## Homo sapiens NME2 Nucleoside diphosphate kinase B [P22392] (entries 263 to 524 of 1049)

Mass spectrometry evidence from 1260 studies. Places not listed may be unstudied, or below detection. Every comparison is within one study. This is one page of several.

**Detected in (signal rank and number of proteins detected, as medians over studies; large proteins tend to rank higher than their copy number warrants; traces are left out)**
* tumor interstitial fluid | #99 of 2200 (1 study)
* low-density neutrophils | #120 of 3200 (1 study)
* iPSC-derived macrophages | #140 of 4500 (4 studies, 83 to 210)
* HFFF-TERT fibroblasts (Homo sapiens with Vaccinia virus) | #180 of 6900 (2 studies)
* astrocytes | #140 of 4000 (3 studies, 50 to 220)
* SGBS preadipocytes | #110 of 2600 (1 study)
* induced hepatocytes | #160 of 5900 (1 study)
* astrocytes (Homo sapiens with Human immunodeficiency virus 1 with Severe acute respiratory syndrome coronavirus 2) | #160 of 5600 (1 study)
* bone marrow stromal cells | #110 of 2800 (2 studies, 43 to 190)
* iPSC-derived neural stem cells | #84 of 1500 (1 study)
* COR-L24 cells | #200 of 8500 (1 study)
* ES-2 cells | #150 of 4800 (1 study)
* N/TERT keratinocytes | #150 of 4700 (1 study)
* HFFF-TERT fibroblasts (Homo sapiens with Human betaherpesvirus 5) | #180 of 7000 (2 studies)
* lens | #64 of 880 (2 studies, 42 to 87)
* prostate cancer organoids | #180 of 7100 (1 study)
* iPSC-derived neural stem cells (Homo sapiens with Dengue virus) | #85 of 1500 (1 study)
* NIH:OVCAR-3 cells | #160 of 4900 (1 study)
* epithelial cells | #120 of 2900 (1 study)
* BEAS-2B cells | #92 of 1700 (2 studies, 27 to 160)
* RH36 cells | #140 of 4300 (1 study)
* ML-2 cells | #170 of 5800 (1 study)
* HSMM-C3 cells | #140 of 4100 (1 study)
* thoracic aorta | #190 of 6800 (1 study)
* BT12 cells | #110 of 2400 (1 study)
* AsPC-1 cells | #150 of 4600 (2 studies, 74 to 240)
* HCT-15 cells | #180 of 5900 (2 studies, 77 to 270)
* ascending colon | #110 of 2300 (1 study)
* cardiac fibroblasts | #140 of 3900 (1 study)
* articular chondrocytes | #200 of 7200 (1 study)
* HPAC cells | #150 of 4300 (2 studies, 48 to 260)
* platelets | #140 of 3500 (5 studies, 100 to 210)
* stem cell-derived islets | #160 of 4700 (1 study)
* pluripotent stem cells | #180 of 5600 (1 study)
* RERF-LC-KJ cells | #130 of 3300 (1 study)
* frontal lobe | #130 of 3000 (1 study)
* pancreatic tumor epithelium | #130 of 3200 (1 study)
* coronary artery endothelial cells | #160 of 4700 (3 studies, 100 to 400)
* colon mucosa | #140 of 3700 (4 studies, 100 to 230)
* LP-1 cells | #220 of 8100 (1 study)
* DKFZ-BT66 cells | #180 of 5700 (1 study)
* adipose-derived stem cells | #130 of 3100 (1 study)
* meibomian gland carcinoma cells | #150 of 3800 (1 study)
* HK-2 cells | #170 of 4600 (2 studies, 55 to 280)
* colon organoids | #140 of 3300 (3 studies, 92 to 380)
* anterior lens capsule | #180 of 5500 (1 study)
* U937 cells | #190 of 5800 (5 studies, 92 to 3400)
* NB4 cells | #170 of 4900 (2 studies, 90 to 260)
* LM3 cells | #180 of 5300 (1 study)
* Caco-2 cells | #190 of 6000 (4 studies, 33 to 400)
* colorectal tumor | #160 of 4000 (5 studies, 94 to 370)
* IGROV1 cells | #180 of 5200 (1 study)
* brain | #180 of 4900 (4 studies, 57 to 340)
* pericytes | #210 of 6500 (1 study)
* EGI-1 cells | #200 of 5800 (1 study)
* THP-1 macrophages (Homo sapiens with Vaccinia virus) | #220 of 7200 (1 study)
* H1944 cells | #140 of 2700 (1 study)
* OVSAHO cells | #180 of 5000 (1 study)
* Huh7 cells | #210 of 6500 (12 studies, middle half 60 to 380)
* SiHa cells | #100 of 1400 (1 study)
* NBL-S cells | #170 of 3900 (1 study)
* pericytes (Homo sapiens with Severe acute respiratory syndrome coronavirus 2) | #220 of 6500 (1 study)
* Ewing sarcoma xenograft tumors (Homo sapiens with Mus musculus) | #200 of 5600 (1 study)
* SW1990 cells | #220 of 7000 (1 study)
* AML cells | #200 of 5700 (2 studies, 140 to 270)
* pancreatic tumor | #140 of 2600 (3 studies, 130 to 140)
* KM12 cells | #220 of 6700 (1 study)
* HMC3 cells | #240 of 8100 (2 studies, 96 to 390)
* cerebral organoids | #200 of 5400 (7 studies, 66 to 1800)
* C-33 A cells | #100 of 1400 (1 study)
* IMR-90 cells | #250 of 8500 (1 study)
* iPSC-derived retinal pigment epithelium | #240 of 7600 (1 study)
* pancreas | #140 of 2600 (7 studies, 47 to 1000)
* kidney organoids | #170 of 3800 (2 studies, 170 to 180)
* MOLT-4 cells | #210 of 5600 (2 studies, 120 to 310)
* JJN-3 cells | #260 of 8400 (1 study)
* hematopoietic stem cells | #170 of 3500 (1 study)
* monocyte-derived macrophages | #200 of 5000 (6 studies, 120 to 360)
* iPSC-derived midbrain dopaminergic neurons | #240 of 6800 (2 studies, 73 to 400)
* subcutaneous adipose tissue | #180 of 3900 (3 studies, 140 to 210)
* THP-1 macrophages | #200 of 4800 (8 studies, middle half 130 to 310)
* KMS-34 cells | #200 of 4700 (1 study)
* Huh7 cells (Homo sapiens with Zika virus) | #120 of 1800 (1 study)
* ovarian carcinoma | #200 of 4400 (1 study)
* CaOV3 cells | #210 of 5000 (1 study)
* MNT-1 cells | #230 of 5800 (2 studies, 31 to 420)
* rectal cancer | #190 of 4000 (1 study)
* hTERT RPE-1 cells | #260 of 7100 (3 studies, 52 to 1800)
* CD8+ CAR-T cells | #240 of 6400 (1 study)
* WM-266-4 cells | #150 of 2500 (1 study)
* peripheral blood leukemia cells | #230 of 5600 (3 studies, 160 to 320)
* TIG-3 cells | #260 of 6700 (1 study)
* Huh7 cells (Homo sapiens with Poliovirus) | #130 of 1800 (1 study)
* Panc 10.05 cells | #230 of 5500 (1 study)
* CD34+ bone marrow cells | #200 of 4100 (1 study)
* melanoma | #270 of 7300 (3 studies, 160 to 960)
* pancreatic β-like cell spheroids | #150 of 2400 (1 study)
* HUVEC | #210 of 4300 (5 studies, 56 to 2600)
* THP-1 cells | #240 of 5900 (12 studies, middle half 80 to 430)
* embryonic stem cells | #270 of 7200 (3 studies, 190 to 370)
* HCCLM3 cells | #250 of 5800 (1 study)
* SeAx cells | #190 of 3500 (1 study)
* iPSC-derived neural stem cells (Homo sapiens with Zika virus) | #130 of 1500 (1 study)
* frontal cortex | #200 of 3700 (5 studies, 130 to 930)
* iPSC-derived cardiomyocyte differentiation culture | #220 of 4400 (1 study)
* WaGa cells (Homo sapiens with Merkel cell polyomavirus) | #210 of 4000 (1 study)
* left atrium | #240 of 5300 (1 study)
* Caco-2 cells (Homo sapiens with Severe acute respiratory syndrome coronavirus 2) | #240 of 5200 (3 studies, 93 to 400)
* HSC-6 cells | #190 of 3200 (1 study)
* MSTO-211H spheroids | #64 of 360 (1 study)
* cultured adipocytes | #260 of 6000 (1 study)
* SEM cells | #310 of 8100 (1 study)
* 786-O cells | #110 of 1100 (2 studies, 63 to 160)
* HEL cells | #250 of 5500 (1 study)
* OSU-CLL cells | #99 of 840 (1 study)
* pancreatic duct-like organoids | #210 of 3900 (1 study)
* hippocampus | #220 of 4200 (3 studies, 80 to 820)
* pancreatic tumor stroma | #150 of 1900 (1 study)
* intestinal epithelial cell monolayers | #250 of 5500 (1 study)
* C-28/I2 cells | #210 of 3800 (1 study)
* KBM-7 cells | #300 of 7500 (1 study)
* SF188 cells | #180 of 2800 (1 study)
* BxPC-3 cells | #190 of 2800 (4 studies, 72 to 270)
* A431 cells | #260 of 5200 (2 studies, 100 to 420)
* DU145 cells | #290 of 6200 (2 studies, 150 to 420)
* bile | #160 of 2000 (2 studies, 150 to 180)
* Hep3B2.1-7 cells | #300 of 6600 (1 study)
* synovial fibroblasts | #240 of 4100 (2 studies, 78 to 400)
* TT cells | #340 of 8100 (1 study)
* chronic lymphocytic leukemia cells | #230 of 3600 (2 studies, 200 to 250)
* AML blasts | #290 of 5800 (2 studies, 210 to 370)
* glioblastoma cells | #220 of 3200 (3 studies, 77 to 570)
* soleus muscle | #290 of 5800 (1 study)
* colon | #250 of 4300 (5 studies, 130 to 360)
* luminal progenitor cells | #300 of 5800 (1 study)
* iPSC-derived cardiac cells | #330 of 6800 (1 study)
* LN-18 cells | #190 of 2300 (1 study)
* visceral adipose tissue | #190 of 2300 (1 study)
* colorectal adenoma | #310 of 6300 (2 studies, 140 to 490)
* skin | #210 of 2700 (10 studies, middle half 190 to 340)
* fibroblasts | #300 of 5700 (6 studies, 110 to 2100)
* brainstem organoids | #220 of 3000 (1 study)
* T cells | #260 of 4000 (5 studies, 74 to 800)
* medulloblastoma tumor | #370 of 8300 (1 study)
* semen | #170 of 1800 (1 study)
* pancreatic neuroendocrine neoplasm | #340 of 7000 (1 study)
* stratum corneum | #240 of 3500 (1 study)
* limbal epithelial stem cells | #260 of 4100 (1 study)
* meningioma | #130 of 1100 (3 studies, 83 to 150)
* vertebral bone marrow | #110 of 760 (1 study)
* endometrial organoids | #130 of 1100 (1 study)
* circulating osteoprogenitor cells | #220 of 2900 (1 study)
* Calu-3 cells (Homo sapiens with Severe acute respiratory syndrome coronavirus 2) | #360 of 7400 (4 studies, 58 to 3500)
* blood neutrophils | #260 of 3800 (7 studies, 200 to 1200)
* neutrophils | #240 of 3200 (3 studies, 230 to 340)
* dorsolateral prefrontal cortex | #220 of 2800 (1 study)
* bone marrow stromal stem cells | #260 of 3700 (1 study)
* QBI-293 cells | #370 of 7000 (1 study)
* iPSC-derived skeletal muscle cells | #150 of 1200 (1 study)
* MEL202 R625G-DEG cells | #400 of 7900 (1 study)
* hepatocyte spheroids | #270 of 3700 (1 study)
* patient-derived tumoroids | #360 of 6600 (1 study)
* blood | #140 of 950 (3 studies, 110 to 1600)
* gingival crevicular fluid | #130 of 880 (1 study)
* LGG275 astrocytoma cells | #330 of 5300 (1 study)
* metastatic tumor | #210 of 2100 (1 study)
* temporal artery | #300 of 4200 (1 study)
* sonicate fluid | #240 of 2700 (1 study)
* tear fluid | #240 of 2700 (6 studies, 78 to 370)
* iPSC-derived neurons | #340 of 5500 (2 studies, 110 to 580)
* dermal microvascular endothelial cells | #370 of 6500 (1 study)
* liver | #320 of 4700 (21 studies, middle half 230 to 530)
* NCI-H929 cells | #430 of 8500 (1 study)
* SK-MEL-2 cells | #380 of 6600 (1 study)
* maternal-fetal contact region | #160 of 1200 (1 study)
* LPS141 cells | #380 of 6600 (1 study)
* medulloblastoma | #410 of 7700 (2 studies, 350 to 480)
* OKF6/TERT1 cells | #300 of 4100 (1 study)
* SK-BR-3 cells | #350 of 5600 (3 studies, 40 to 450)
* skeletal muscle organoids | #140 of 920 (1 study)
* embryo | #170 of 1200 (1 study)
* OV231 cells | #410 of 7200 (1 study)
* vagina (microbial community with Homo sapiens) | #110 of 520 (1 study)
* prostate cancer cells | #420 of 7100 (3 studies, 23 to 730)
* RD cells (Homo sapiens with Enterovirus A71) | #250 of 2600 (1 study)
* bone marrow plasma cells | #320 of 3900 (1 study)
* mesenchymal stem cells | #350 of 4800 (4 studies, 90 to 580)
* nasal secretions | #190 of 1400 (1 study)
* TEX cells | #420 of 6800 (1 study)
* OCI-Ly1 cells | #460 of 7900 (1 study)
* T-REx-293 cells | #430 of 7100 (2 studies, 290 to 570)
* right atrium | #370 of 5200 (2 studies, 240 to 500)
* Huh7 cells (Homo sapiens with Dengue virus) | #220 of 1800 (1 study)
* adrenal gland | #420 of 6300 (3 studies, 49 to 2100)
* peripheral blood AML blasts | #390 of 5500 (1 study)
* metastatic pancreatic ductal adenocarcinoma tumor | #440 of 7000 (1 study)
* occipital artery | #350 of 4200 (1 study)
* CD4+ CAR-T cells | #380 of 5100 (1 study)
* CD4+ T cells | #390 of 5200 (4 studies, 160 to 1300)
* placental villi | #310 of 3200 (1 study)
* SW480 and SW620 cells | #330 of 3700 (1 study)
* N/TERT-1 keratinocytes | #450 of 6900 (1 study)
* 3D bone model | #320 of 3300 (1 study)
* appendix | #250 of 2000 (1 study)
* vestibular schwannoma | #130 of 530 (1 study)
* kidney stone | #110 of 400 (1 study)
* medulla-derived Silk-Ovarioids | #140 of 580 (1 study)
* RC-K8 cells | #500 of 7800 (1 study)
* substantia nigra | #230 of 1600 (3 studies, 140 to 670)
* white matter | #210 of 1400 (3 studies, 75 to 210)
* iPSC-derived astrocytes | #470 of 6800 (4 studies, 100 to 3800)
* 1411H cells | #260 of 2100 (1 study)
* kidney | #340 of 3600 (4 studies, 180 to 370)
* colorectal cancer organoids | #390 of 4600 (4 studies, 35 to 1600)
* adrenal medulla | #280 of 2400 (1 study)
* myocardium | #310 of 2800 (1 study)
* SU.86.86 cells | #520 of 7900 (1 study)
* gastric tumor tissue | #230 of 1500 (1 study)
* HEK293T cells (Homo sapiens with Human immunodeficiency virus 2) | #170 of 820 (1 study)
* left ventricle | #420 of 5000 (5 studies, 280 to 760)
* HCC827 cells | #400 of 4500 (2 studies, 140 to 660)
* brain organoids (Homo sapiens with Oropouche virus) | #430 of 5200 (1 study)
* esophagus | #410 of 4600 (4 studies, 170 to 1600)
* sputum | #160 of 740 (2 studies, 150 to 180)
* breast | #310 of 2600 (3 studies, 300 to 320)
* MDA-MB-231-LM2 cells | #450 of 5600 (1 study)
* kidney cortex | #340 of 3100 (3 studies, 310 to 490)
* cerebellar cortex | #230 of 1500 (1 study)
* Patu-T cells | #320 of 2800 (1 study)
* THP-1 cells (Homo sapiens with Mycobacterium marinum) | #340 of 3100 (1 study)
* temporal lobe | #380 of 3800 (1 study)
* Tig120 fibroblasts | #360 of 3500 (1 study)
* type 2 skeletal muscle fibers | #270 of 1900 (1 study)
* thyroid | #270 of 1900 (3 studies, 240 to 330)
* embryoid bodies | #530 of 7200 (1 study)
* A549 cells (Homo sapiens with Influenza A virus) | #520 of 7100 (4 studies, 42 to 3100)
* muscle-tendon tissue | #340 of 3000 (1 study)
* bronchoalveolar lavage fluid | #360 of 3200 (2 studies, 180 to 530)
* urothelial tumor cells | #380 of 3700 (1 study)
* hepatocytes | #390 of 3800 (6 studies, 300 to 600)
* SK-OV-3 cells | #390 of 3900 (2 studies, 140 to 640)
* SCC-25 cells | #360 of 3300 (1 study)
* RT-112 cells | #330 of 2600 (2 studies, 73 to 580)
* intestinal organoid monolayers (Homo sapiens with microbial community) | #520 of 6300 (1 study)
* olfactory bulb | #360 of 3000 (2 studies, 200 to 510)
* A375R cells | #490 of 5600 (1 study)
* PEO1 cells | #520 of 6300 (1 study)
* kidney tubulointerstitium | #540 of 6800 (1 study)
* cortex-derived Silk-Ovarioids | #160 of 580 (1 study)
* NCI-H660 cells | #640 of 9500 (1 study)
* red blood cells | #180 of 760 (5 studies, 45 to 400)
* A549 cells (Homo sapiens with Human adenovirus C serotype 5) | #500 of 5600 (1 study)
* transplanted colon organoids | #460 of 4700 (1 study)
* iPS cells | #420 of 3800 (4 studies, 150 to 570)
* pancreatic islets | #490 of 5200 (2 studies, 170 to 810)
* HCA2 fibroblasts | #300 of 2000 (1 study)
* peripheral nerve | #140 of 450 (1 study)
* gingiva | #260 of 1400 (1 study)
* interventricular septum | #510 of 5400 (1 study)
* prostate | #350 of 2500 (3 studies, 220 to 830)
* HFFF2 cells | #580 of 6700 (1 study)
* cartilage | #180 of 620 (1 study)